Uncharacterized protein (C6T030), Glycine max

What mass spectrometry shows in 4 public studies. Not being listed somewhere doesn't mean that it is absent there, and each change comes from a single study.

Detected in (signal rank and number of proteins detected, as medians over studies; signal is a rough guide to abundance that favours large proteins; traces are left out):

- leaf | rank 770 of 4500 (2 studies, 760 to 790)
- alternative protein food | rank 1900 of 4300 (1 study)
- seed | rank 2400 of 3500 (1 study)